## Zea mays submitted name: PITH domain-containing protein (LOC100282808)

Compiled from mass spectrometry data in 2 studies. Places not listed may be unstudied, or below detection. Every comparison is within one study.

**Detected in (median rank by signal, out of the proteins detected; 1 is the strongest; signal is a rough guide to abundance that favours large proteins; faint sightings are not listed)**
- leaf | rank 730 of 1500 (1 study)
- root | rank 3200 of 5200 (1 study)

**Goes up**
- leaves of popcorn maize seedlings of the osmotic-tolerant inbred line 1824-2 | PEG osmotic stress vs control in tolerant line | 3.8× (n=3)
- roots of greenhouse-grown maize plants inoculated with Andropogon virginicus soil rhizobiota | drought (40% field capacity) vs ambient moisture (80% field capacity), both with autoclaved inoculum | 2.7× (n=3)
- roots of greenhouse-grown maize plants inoculated with Andropogon virginicus soil rhizobiota | live vs autoclaved Andropogon inoculum, both under ambient moisture | 2.9× (n=3)